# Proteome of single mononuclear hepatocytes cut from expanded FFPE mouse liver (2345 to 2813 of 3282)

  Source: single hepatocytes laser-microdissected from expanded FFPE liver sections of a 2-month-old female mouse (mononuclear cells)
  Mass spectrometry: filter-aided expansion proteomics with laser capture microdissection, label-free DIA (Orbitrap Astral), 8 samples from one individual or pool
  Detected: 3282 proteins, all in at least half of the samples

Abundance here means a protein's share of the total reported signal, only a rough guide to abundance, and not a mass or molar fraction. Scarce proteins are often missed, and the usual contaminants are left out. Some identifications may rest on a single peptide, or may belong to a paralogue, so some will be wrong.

  Sat2 — 32 ppm, detected in 6 of 8
  Znf326 — 32 ppm, detected in 7 of 8
  Supt16h — 32 ppm, detected in 6 of 8
  Cd82 — 32 ppm, detected in 6 of 8
  Tapbp — 32 ppm, detected in 6 of 8
  Stx5 — 31 ppm, detected in 6 of 8
  Ik — 31 ppm, detected in 7 of 8
  Nap1l4 — 31 ppm, detected in 6 of 8
  Carm1 — 31 ppm, detected in 7 of 8
  Rigi — 31 ppm, detected in 6 of 8
  Dnajb12 — 31 ppm, detected in 6 of 8
  Arfgef1 — 31 ppm, detected in 7 of 8
  Nxf1 — 31 ppm, detected in 7 of 8
  Ncbp1 — 31 ppm, detected in 7 of 8
  Gimap4 — 31 ppm, detected in 4 of 8
  Nrxn2 — 31 ppm, detected in 6 of 8
  Nup107 — 31 ppm, detected in 6 of 8
  Cnot1 — 31 ppm, detected in 7 of 8
  Rragc — 31 ppm, detected in 6 of 8
  Cxadr — 31 ppm, detected in 6 of 8
  Kpna1 — 31 ppm, detected in 5 of 8
  Carnmt1 — 31 ppm, detected in 6 of 8
  Ndufaf7 — 31 ppm, detected in 6 of 8
  Pak2 — 31 ppm, detected in 6 of 8
  Skic2 — 31 ppm, detected in 7 of 8
  Ndufb2 — 31 ppm
  Bccip — 31 ppm
  Eva1a — 31 ppm, detected in 5 of 8
  Stim1 — 31 ppm, detected in 6 of 8
  Tma7 — 31 ppm, detected in 6 of 8
  Mgst3 — 31 ppm, detected in 6 of 8
  Dync1li1 — 31 ppm, detected in 7 of 8
  Proc — 31 ppm, detected in 7 of 8
  Galk2 — 31 ppm, detected in 6 of 8
  Palld — 31 ppm, detected in 6 of 8
  Ankrd17 — 30 ppm, detected in 7 of 8
  Trnt1 — 30 ppm, detected in 7 of 8
  Tmem160 — 30 ppm, detected in 5 of 8
  Nckap1 — 30 ppm, detected in 6 of 8
  Mtus1 — 30 ppm, detected in 7 of 8
  Ublcp1 — 30 ppm, detected in 6 of 8
  Agk — 30 ppm, detected in 6 of 8
  Pgam5 — 30 ppm, detected in 6 of 8
  Btd — 30 ppm, detected in 6 of 8
  Saa3 — 30 ppm, detected in 5 of 8
  Os9 — 30 ppm, detected in 6 of 8
  Tspan31 — 30 ppm, detected in 6 of 8
  Trappc3 — 30 ppm, detected in 6 of 8
  Nr3c1 — 30 ppm, detected in 6 of 8
  Dcps — 30 ppm, detected in 6 of 8
  Dnajc25 — 30 ppm, detected in 6 of 8
  Acbd3 — 30 ppm, detected in 6 of 8
  Aars2 — 30 ppm, detected in 6 of 8
  Tsg101 — 30 ppm
  Col18a1 — 30 ppm, detected in 6 of 8
  Mrpl10 — 30 ppm, detected in 6 of 8
  Parva — 30 ppm, detected in 6 of 8
  Cyp2c55 — 30 ppm, detected in 5 of 8
  Bcs1l — 30 ppm, detected in 6 of 8
  Apip — 30 ppm, detected in 6 of 8
  Mrps9 — 29 ppm, detected in 6 of 8
  Ggct — 29 ppm, detected in 7 of 8
  Mthfs — 29 ppm, detected in 6 of 8
  Snap23 — 29 ppm, detected in 5 of 8
  Csnk1e — 29 ppm, detected in 4 of 8
  Ubac2 — 29 ppm, detected in 6 of 8
  Hspa14 — 29 ppm, detected in 6 of 8
  Nlrx1 — 29 ppm, detected in 6 of 8
  Nadsyn1 — 29 ppm, detected in 5 of 8
  Snf8 — 29 ppm, detected in 6 of 8
  Fcsk — 29 ppm, detected in 7 of 8
  Nceh1 — 29 ppm, detected in 5 of 8
  Ubqln2 — 29 ppm, detected in 6 of 8
  Ambp — 29 ppm, detected in 6 of 8
  Flii — 29 ppm, detected in 6 of 8
  Abi1 — 29 ppm, detected in 7 of 8
  Cpsf2 — 29 ppm, detected in 6 of 8
  Mrps21 — 29 ppm, detected in 6 of 8
  Acyp1 — 29 ppm, detected in 6 of 8
  Slc38a4 — 29 ppm, detected in 7 of 8
  Col6a2 — 29 ppm, detected in 6 of 8
  Ctsa — 29 ppm, detected in 6 of 8
  Dcaf8 — 29 ppm, detected in 7 of 8
  Cdc42bpb — 29 ppm, detected in 6 of 8
  Dync1i2 — 29 ppm, detected in 6 of 8
  Dpy19l1 — 29 ppm, detected in 6 of 8
  Setd3 — 29 ppm, detected in 6 of 8
  Mrpl15 — 29 ppm, detected in 6 of 8
  Dtx3l — 29 ppm, detected in 6 of 8
  Lsm7 — 29 ppm, detected in 7 of 8
  Mrpl19 — 29 ppm, detected in 6 of 8
  Dap — 29 ppm, detected in 5 of 8
  Pcmt1 — 29 ppm, detected in 6 of 8
  Rela — 29 ppm, detected in 7 of 8
  Bcl2l13 — 29 ppm, detected in 5 of 8
  Vps26b — 29 ppm, detected in 6 of 8
  Lhpp — 29 ppm, detected in 7 of 8
  Slirp — 29 ppm, detected in 6 of 8
  Abraxas2 — 29 ppm, detected in 5 of 8
  Sae1 — 29 ppm, detected in 6 of 8
  Akap1 — 28 ppm, detected in 6 of 8
  Celf1 — 28 ppm, detected in 5 of 8
  Gbf1 — 28 ppm, detected in 6 of 8
  Golga2 — 28 ppm, detected in 7 of 8
  Xpot — 28 ppm, detected in 6 of 8
  Hgsnat — 28 ppm, detected in 6 of 8
  Hnrnpdl — 28 ppm, detected in 6 of 8
  Gns — 28 ppm, detected in 6 of 8
  Ldlr — 28 ppm, detected in 6 of 8
  Fam3c — 28 ppm, detected in 6 of 8
  Arih1 — 28 ppm, detected in 7 of 8
  Gtf2i — 28 ppm, detected in 6 of 8
  Cops8 — 28 ppm, detected in 6 of 8
  Cdk11b — 28 ppm, detected in 7 of 8
  Golga7 — 28 ppm, detected in 5 of 8
  Purb — 28 ppm, detected in 7 of 8
  Fdx2 — 28 ppm, detected in 6 of 8
  Bco2 — 28 ppm, detected in 4 of 8
  mt-Nd2 — 28 ppm, detected in 7 of 8
  Hmgn2 — 28 ppm, detected in 5 of 8
  Kdelr1 — 28 ppm, detected in 5 of 8
  Ngly1 — 28 ppm, detected in 6 of 8
  Ankfy1 — 28 ppm, detected in 7 of 8
  Ncoa5 — 28 ppm, detected in 6 of 8
  Tmem30a — 28 ppm, detected in 6 of 8
  Ddx19a — 28 ppm, detected in 6 of 8
  Sidt2 — 28 ppm, detected in 7 of 8
  Fam210b — 27 ppm, detected in 6 of 8
  Tnks1bp1 — 27 ppm, detected in 6 of 8
  Rbm4/Rbm4b — 27 ppm, detected in 7 of 8
  Skic3 — 27 ppm
  Usp19 — 27 ppm
  Oxa1l — 27 ppm, detected in 7 of 8
  Elmo3 — 27 ppm, detected in 6 of 8
  Smarca4 — 27 ppm, detected in 6 of 8
  Reep3 — 27 ppm, detected in 5 of 8
  Mrpl24 — 27 ppm, detected in 6 of 8
  Stub1 — 27 ppm, detected in 6 of 8
  Hpn — 27 ppm, detected in 6 of 8
  Cideb — 27 ppm, detected in 7 of 8
  Mrps27 — 27 ppm, detected in 6 of 8
  Ascc2 — 27 ppm, detected in 5 of 8
  Tppp — 27 ppm, detected in 6 of 8
  Cyp4a10 — 27 ppm, detected in 6 of 8
  Csnk2a2 — 27 ppm, detected in 6 of 8
  Casp8 — 27 ppm, detected in 5 of 8
  Trim25 — 27 ppm, detected in 6 of 8
  Hebp1 — 27 ppm, detected in 6 of 8
  Mpi — 27 ppm, detected in 7 of 8
  Chmp2a — 27 ppm, detected in 6 of 8
  Mrpl38 — 27 ppm, detected in 6 of 8
  Nop2 — 27 ppm, detected in 6 of 8
  Naa50 — 27 ppm, detected in 6 of 8
  Nif3l1 — 27 ppm, detected in 6 of 8
  Mcat — 27 ppm, detected in 6 of 8
  Sirt2 — 27 ppm, detected in 5 of 8
  Etnppl — 27 ppm, detected in 4 of 8
  Lgmn — 27 ppm, detected in 6 of 8
  Wasl — 27 ppm
  Cbx3 — 27 ppm, detected in 6 of 8
  Agt — 27 ppm, detected in 6 of 8
  Gja1 — 26 ppm, detected in 4 of 8
  Sart1 — 26 ppm, detected in 7 of 8
  Slc2a9 — 26 ppm, detected in 7 of 8
  Mrpl2 — 26 ppm, detected in 6 of 8
  Dnajb4 — 26 ppm, detected in 6 of 8
  Mien1 — 26 ppm, detected in 6 of 8
  Glyr1 — 26 ppm, detected in 6 of 8
  Serpina1e — 26 ppm, detected in 7 of 8
  Map4 — 26 ppm, detected in 6 of 8
  Bche — 26 ppm, detected in 6 of 8
  Cmtm6 — 26 ppm, detected in 6 of 8
  Hectd3 — 26 ppm, detected in 6 of 8
  Nup214 — 26 ppm, detected in 6 of 8
  Mtrex — 26 ppm, detected in 6 of 8
  Cstf1 — 26 ppm, detected in 6 of 8
  Dpp9 — 26 ppm, detected in 6 of 8
  Prkaa2 — 26 ppm, detected in 4 of 8
  Ckap4 — 26 ppm, detected in 7 of 8
  St6gal1 — 26 ppm, detected in 6 of 8
  Aifm2 — 26 ppm, detected in 6 of 8
  Pggt1b — 26 ppm, detected in 5 of 8
  Fabp4 — 26 ppm, detected in 6 of 8
  Tcof1 — 26 ppm, detected in 5 of 8
  Ttc23l — 26 ppm, detected in 7 of 8
  Mocs3 — 25 ppm, detected in 7 of 8
  Ints3 — 25 ppm, detected in 5 of 8
  Ears2 — 25 ppm, detected in 6 of 8
  Thumpd1 — 25 ppm, detected in 5 of 8
  Slc27a4 — 25 ppm, detected in 5 of 8
  Pex26 — 25 ppm, detected in 5 of 8
  Mapre1 — 25 ppm, detected in 7 of 8
  Nudt4 — 25 ppm, detected in 4 of 8
  Ltn1 — 25 ppm, detected in 7 of 8
  Ppp5c — 25 ppm, detected in 7 of 8
  Septin10 — 25 ppm, detected in 6 of 8
  Srp14 — 25 ppm, detected in 6 of 8
  Slc16a1 — 25 ppm, detected in 6 of 8
  Qki — 25 ppm, detected in 6 of 8
  Pi4k2a — 25 ppm, detected in 7 of 8
  Spag9 — 25 ppm, detected in 6 of 8
  Seh1l — 25 ppm, detected in 6 of 8
  Phka2 — 25 ppm, detected in 6 of 8
  Pex11b — 25 ppm, detected in 6 of 8
  Tex2 — 25 ppm, detected in 6 of 8
  Arfip1 — 25 ppm, detected in 7 of 8
  Sdr42e1 — 25 ppm, detected in 4 of 8
  Mtpn — 25 ppm, detected in 6 of 8
  Ergic2 — 25 ppm, detected in 4 of 8
  Jagn1 — 25 ppm, detected in 4 of 8
  Tubb6 — 25 ppm, detected in 5 of 8
  Atxn2l — 25 ppm, detected in 6 of 8
  Slco2b1 — 25 ppm, detected in 4 of 8
  Snx6 — 25 ppm, detected in 6 of 8
  Ccdc124 — 25 ppm, detected in 5 of 8
  Ap3m1 — 24 ppm
  Tmx3 — 24 ppm, detected in 6 of 8
  Mapk9 — 24 ppm, detected in 6 of 8
  Anxa8 — 24 ppm, detected in 5 of 8
  Yy1 — 24 ppm, detected in 7 of 8
  Prkra — 24 ppm, detected in 6 of 8
  Pitpna — 24 ppm, detected in 6 of 8
  Ppm1k — 24 ppm, detected in 4 of 8
  Celf6/Celf3 — 24 ppm, detected in 5 of 8
  Nasp — 24 ppm, detected in 6 of 8
  Wdr18 — 24 ppm, detected in 7 of 8
  Guk1 — 24 ppm, detected in 5 of 8
  Hpcal1 — 24 ppm, detected in 7 of 8
  Casp7 — 24 ppm, detected in 6 of 8
  Rras2 — 24 ppm, detected in 7 of 8
  Actl6a — 24 ppm, detected in 6 of 8
  Tra2a — 24 ppm, detected in 6 of 8
  Abcb8 — 24 ppm, detected in 6 of 8
  Gga1 — 24 ppm, detected in 6 of 8
  Lars2 — 24 ppm, detected in 6 of 8
  Cdk6 — 24 ppm, detected in 6 of 8
  Klc4 — 24 ppm, detected in 6 of 8
  Hook3 — 24 ppm, detected in 5 of 8
  Safb2 — 24 ppm, detected in 5 of 8
  Slc26a1 — 24 ppm, detected in 6 of 8
  Hsd17b7 — 24 ppm, detected in 5 of 8
  Esyt1 — 24 ppm, detected in 6 of 8
  Ppp4r3a — 24 ppm, detected in 5 of 8
  Rmnd1 — 24 ppm, detected in 6 of 8
  Mesd — 24 ppm, detected in 6 of 8
  Tysnd1 — 24 ppm, detected in 6 of 8
  Cfb — 24 ppm, detected in 5 of 8
  Man2c1 — 23 ppm, detected in 6 of 8
  Use1 — 23 ppm, detected in 6 of 8
  Rbm41 — 23 ppm, detected in 4 of 8
  Dnttip2 — 23 ppm, detected in 4 of 8
  Nedd8 — 23 ppm, detected in 6 of 8
  Smpd2 — 23 ppm, detected in 7 of 8
  Tbc1d8b — 23 ppm, detected in 6 of 8
  Serhl — 23 ppm, detected in 7 of 8
  Tsnax — 23 ppm, detected in 7 of 8
  Usp39 — 23 ppm, detected in 6 of 8
  Pir — 23 ppm, detected in 6 of 8
  Coro1c — 23 ppm, detected in 6 of 8
  Mrpl11 — 23 ppm, detected in 5 of 8
  Eps15 — 23 ppm, detected in 7 of 8
  Mrps26 — 23 ppm, detected in 6 of 8
  Pml — 23 ppm, detected in 6 of 8
  Nemf — 23 ppm, detected in 6 of 8
  Cpsf7 — 23 ppm, detected in 6 of 8
  Lrba — 23 ppm, detected in 6 of 8
  Aldh1a2 — 23 ppm, detected in 7 of 8
  Pla2g12b — 23 ppm, detected in 6 of 8
  Thop1 — 23 ppm, detected in 6 of 8
  Cpped1 — 23 ppm, detected in 6 of 8
  Ints6 — 23 ppm, detected in 6 of 8
  Psip1 — 23 ppm, detected in 4 of 8
  Ccdc51 — 23 ppm, detected in 6 of 8
  Ctnnbl1 — 23 ppm, detected in 6 of 8
  Pcmtd1 — 23 ppm, detected in 6 of 8
  Smap1 — 23 ppm, detected in 5 of 8
  Ddx18 — 23 ppm, detected in 6 of 8
  Cdh11 — 23 ppm, detected in 5 of 8
  Timm29 — 23 ppm, detected in 6 of 8
  Coq5 — 23 ppm, detected in 6 of 8
  Ppp2r5a — 23 ppm, detected in 6 of 8
  Usp24 — 23 ppm, detected in 5 of 8
  Myo1e — 23 ppm, detected in 6 of 8
  Ykt6 — 23 ppm, detected in 5 of 8
  Glrx5 — 23 ppm, detected in 6 of 8
  Prps1 — 23 ppm, detected in 6 of 8
  Mon2 — 23 ppm, detected in 6 of 8
  Ndufaf4 — 23 ppm, detected in 6 of 8
  Slc35a3 — 23 ppm, detected in 6 of 8
  Uros — 23 ppm, detected in 5 of 8
  Dek — 23 ppm, detected in 4 of 8
  Ilvbl — 22 ppm, detected in 6 of 8
  Fnta — 22 ppm, detected in 6 of 8
  Tat — 22 ppm, detected in 6 of 8
  Pelo — 22 ppm, detected in 6 of 8
  Abhd16a — 22 ppm, detected in 6 of 8
  Gorasp2 — 22 ppm, detected in 5 of 8
  Osbp — 22 ppm, detected in 6 of 8
  Snx4 — 22 ppm
  Arhgap1 — 22 ppm, detected in 7 of 8
  Dusp3 — 22 ppm, detected in 6 of 8
  Hspbp1 — 22 ppm, detected in 7 of 8
  Ptpmt1 — 22 ppm
  Cul4b — 22 ppm, detected in 6 of 8
  Wrnip1 — 22 ppm, detected in 6 of 8
  Rbm15 — 22 ppm, detected in 7 of 8
  Gadd45gip1 — 22 ppm, detected in 5 of 8
  Ppie — 22 ppm, detected in 5 of 8
  Mif4gd — 22 ppm, detected in 5 of 8
  Srp9 — 22 ppm, detected in 6 of 8
  Vmp1 — 22 ppm, detected in 6 of 8
  Lmf2 — 22 ppm, detected in 6 of 8
  Mrto4 — 22 ppm, detected in 5 of 8
  Ubqln1 — 22 ppm, detected in 6 of 8
  Sgk2 — 22 ppm, detected in 6 of 8
  Fn3krp — 22 ppm, detected in 7 of 8
  Nomo1 — 22 ppm, detected in 6 of 8
  Hip1r — 22 ppm, detected in 6 of 8
  Alyref — 22 ppm, detected in 5 of 8
  Bag5 — 22 ppm, detected in 7 of 8
  Ppat — 22 ppm
  Abcd1 — 22 ppm, detected in 5 of 8
  Lsm3 — 22 ppm, detected in 7 of 8
  Eif3m — 22 ppm, detected in 6 of 8
  Srsf10 — 21 ppm, detected in 5 of 8
  Grb7 — 21 ppm, detected in 5 of 8
  Fars2 — 21 ppm, detected in 6 of 8
  Maoa — 21 ppm, detected in 4 of 8
  Mapre3 — 21 ppm, detected in 6 of 8
  Gm2a — 21 ppm, detected in 6 of 8
  Dhx29 — 21 ppm, detected in 7 of 8
  Ppp6r3 — 21 ppm, detected in 6 of 8
  Fam234a — 21 ppm, detected in 6 of 8
  Exosc9 — 21 ppm, detected in 7 of 8
  Tbc1d15 — 21 ppm, detected in 6 of 8
  Clip1 — 21 ppm, detected in 6 of 8
  Papss1 — 21 ppm, detected in 6 of 8
  Mdp1 — 21 ppm, detected in 5 of 8
  Pfdn6 — 21 ppm, detected in 5 of 8
  Tbc1d17 — 21 ppm, detected in 7 of 8
  Wdr5 — 21 ppm, detected in 5 of 8
  Llgl2 — 21 ppm, detected in 6 of 8
  Ccdc93 — 21 ppm, detected in 7 of 8
  Mrpl17 — 21 ppm, detected in 5 of 8
  Rsu1 — 21 ppm, detected in 6 of 8
  Pfdn1 — 21 ppm, detected in 4 of 8
  Cd2ap — 21 ppm, detected in 5 of 8
  Snx1 — 21 ppm, detected in 6 of 8
  Gtpbp4 — 21 ppm, detected in 6 of 8
  Nfix — 21 ppm, detected in 6 of 8
  Nup98 — 21 ppm, detected in 7 of 8
  Trappc5 — 21 ppm, detected in 6 of 8
  Ncbp2 — 21 ppm, detected in 6 of 8
  Emc4 — 21 ppm, detected in 4 of 8
  Dnajc7 — 21 ppm, detected in 6 of 8
  Nup133 — 21 ppm, detected in 6 of 8
  Lrrc40 — 21 ppm, detected in 6 of 8
  Prmt1 — 21 ppm, detected in 4 of 8
  Rbks — 21 ppm, detected in 6 of 8
  Snx12 — 21 ppm, detected in 7 of 8
  Nub1 — 20 ppm, detected in 6 of 8
  Cmtr1 — 20 ppm, detected in 6 of 8
  Cars2 — 20 ppm, detected in 6 of 8
  Mrpl4 — 20 ppm, detected in 6 of 8
  Acss3 — 20 ppm, detected in 6 of 8
  Mrpl21 — 20 ppm, detected in 6 of 8
  Nck1 — 20 ppm, detected in 5 of 8
  Mrpl20 — 20 ppm, detected in 6 of 8
  Mtnd5 — 20 ppm, detected in 5 of 8
  Rbm17 — 20 ppm, detected in 6 of 8
  Arfgap1 — 20 ppm, detected in 5 of 8
  Kpna4 — 20 ppm, detected in 7 of 8
  Anxa3 — 20 ppm, detected in 5 of 8
  H2-Q10 — 20 ppm, detected in 6 of 8
  Gak — 20 ppm, detected in 6 of 8
  S100a1 — 20 ppm, detected in 6 of 8
  Epb41l5 — 20 ppm, detected in 7 of 8
  Slc25a25 — 20 ppm, detected in 5 of 8
  Pam16 — 20 ppm, detected in 5 of 8
  Lbr — 20 ppm, detected in 6 of 8
  Commd5 — 20 ppm, detected in 6 of 8
  Mgat1 — 20 ppm, detected in 5 of 8
  Commd2 — 20 ppm, detected in 6 of 8
  Arsb — 20 ppm, detected in 6 of 8
  Alg10b — 20 ppm, detected in 5 of 8
  Asrgl1 — 20 ppm, detected in 6 of 8
  Srsf9 — 20 ppm, detected in 5 of 8
  Dmac2l — 20 ppm, detected in 7 of 8
  Mrps11 — 20 ppm, detected in 6 of 8
  Dctn4 — 20 ppm, detected in 6 of 8
  Polr2h — 20 ppm, detected in 7 of 8
  Ppp4r2 — 20 ppm, detected in 6 of 8
  Cab39l — 20 ppm, detected in 6 of 8
  Rdh12 — 19 ppm, detected in 5 of 8
  Prkar1a — 19 ppm, detected in 6 of 8
  Nipsnap2 — 19 ppm, detected in 7 of 8
  Scyl2 — 19 ppm, detected in 6 of 8
  Luc7l — 19 ppm, detected in 5 of 8
  Phpt1 — 19 ppm, detected in 6 of 8
  Bak1 — 19 ppm, detected in 6 of 8
  Txn2 — 19 ppm, detected in 5 of 8
  Trim21 — 19 ppm, detected in 5 of 8
  Birc6 — 19 ppm, detected in 6 of 8
  Gripap1 — 19 ppm, detected in 4 of 8
  Pycr3 — 19 ppm, detected in 6 of 8
  Ilk — 19 ppm, detected in 5 of 8
  Nup62 — 19 ppm, detected in 6 of 8
  Pak1ip1 — 19 ppm, detected in 6 of 8
  Dis3 — 19 ppm, detected in 6 of 8
  Rex1bd — 19 ppm, detected in 5 of 8
  Itga1 — 19 ppm, detected in 5 of 8
  Otulin — 19 ppm, detected in 6 of 8
  Psme3ip1 — 19 ppm, detected in 5 of 8
  Etfrf1 — 19 ppm, detected in 6 of 8
  Fkbp15 — 19 ppm, detected in 7 of 8
  Selenop — 19 ppm, detected in 6 of 8
  Elmod2 — 19 ppm, detected in 6 of 8
  Ece1 — 19 ppm, detected in 6 of 8
  Dennd10 — 19 ppm, detected in 5 of 8
  Mrps33 — 19 ppm, detected in 5 of 8
  Rars2 — 18 ppm, detected in 7 of 8
  Q9CYS6 – Uncharacterized protein C2orf72 homolog — 18 ppm, detected in 6 of 8
  Esyt2 — 18 ppm, detected in 5 of 8
  Mrpl41 — 18 ppm, detected in 7 of 8
  Atg16l1 — 18 ppm, detected in 6 of 8
  Alg2 — 18 ppm, detected in 6 of 8
  Mrpl16 — 18 ppm, detected in 6 of 8
  Txndc15 — 18 ppm, detected in 5 of 8
  Chtop — 18 ppm, detected in 7 of 8
  Pxmp4 — 18 ppm, detected in 6 of 8
  Gde1 — 18 ppm, detected in 5 of 8
  Smarcc2 — 18 ppm, detected in 5 of 8
  Fam83h — 18 ppm, detected in 5 of 8
  Dhx36 — 18 ppm, detected in 6 of 8
  Tmx4 — 18 ppm, detected in 5 of 8
  Trmt5 — 18 ppm, detected in 5 of 8
  Mapk3 — 18 ppm, detected in 4 of 8
  Ube2j1 — 18 ppm, detected in 5 of 8
  Cyp2u1 — 18 ppm, detected in 5 of 8
  Daam1 — 18 ppm, detected in 4 of 8
  Ahsa2 — 18 ppm, detected in 5 of 8
  Abhd6 — 18 ppm, detected in 6 of 8
  Eif1ax — 18 ppm, detected in 6 of 8
  Mios — 18 ppm, detected in 6 of 8
  Nop16 — 18 ppm, detected in 4 of 8
  Fhit — 18 ppm, detected in 6 of 8
  Apoa5 — 18 ppm, detected in 5 of 8
  Tapbpl — 18 ppm, detected in 4 of 8
  Gopc — 18 ppm, detected in 6 of 8
  Idh3g — 18 ppm, detected in 6 of 8
  Zc3h18 — 18 ppm, detected in 4 of 8
  Rab11fip4 — 18 ppm, detected in 4 of 8
  Cyp4a12b — 18 ppm, detected in 5 of 8
  Atp6v1c1 — 18 ppm, detected in 6 of 8
  Snap29 — 18 ppm, detected in 4 of 8
  Thoc6 — 18 ppm, detected in 5 of 8
  Elovl3 — 18 ppm, detected in 5 of 8
  Letmd1 — 18 ppm, detected in 4 of 8
  Rdh14 — 18 ppm, detected in 4 of 8
  Pfdn2 — 18 ppm, detected in 4 of 8
  Prpf3 — 18 ppm, detected in 4 of 8
  Vnn3 — 18 ppm, detected in 6 of 8
  Ttc39b — 18 ppm, detected in 6 of 8
  Ppfibp1 — 18 ppm, detected in 5 of 8
  Parp3 — 18 ppm, detected in 5 of 8
  Pds5b — 18 ppm, detected in 5 of 8
  Nap1l1 — 18 ppm, detected in 4 of 8
  Des — 18 ppm, detected in 4 of 8
  Kpna2 — 18 ppm, detected in 6 of 8